Drosophila melanogaster mip130, LD07342p

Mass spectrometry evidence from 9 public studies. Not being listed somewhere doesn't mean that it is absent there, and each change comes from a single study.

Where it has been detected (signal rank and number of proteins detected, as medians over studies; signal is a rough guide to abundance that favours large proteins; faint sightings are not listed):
• S2R+ cells | no. 1700 of 4200 (1 study)
• midgut | no. 1700 of 2400 (1 study)
• head | no. 3200 of 5800 (2 studies, 2700 to 3700)
• prepupa | no. 3700 of 6900 (1 study)
• larva | no. 3400 of 5000 (1 study)

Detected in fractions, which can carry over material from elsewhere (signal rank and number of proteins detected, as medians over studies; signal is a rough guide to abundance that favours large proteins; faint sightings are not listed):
• embryo, nuclear matrix | no. 230 of 1300 (1 study)
• Kc167 cells, nucleus | no. 710 of 3600 (1 study)

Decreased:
• 0 h RPF vs -4 h RPF [midguts of w1118 Drosophila melanogaster animals]: 5.7-fold (n=4)

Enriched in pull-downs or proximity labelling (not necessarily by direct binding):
• anti-dCoREST pull-down vs IgG control [anti-dCoREST pull-downs from nuclear extracts of Drosophila melanogaster S2 cells]: 2.2-fold (n=4)
• hangover-FLAG anti-FLAG IP vs untagged control anti-FLAG IP [nuclear extracts of Drosophila S2 cells]: 11-fold (n=3)
• hangover-GFP anti-GFP IP vs untagged control anti-GFP IP [nuclear extracts of Drosophila S2 cells]: 44-fold (n=3)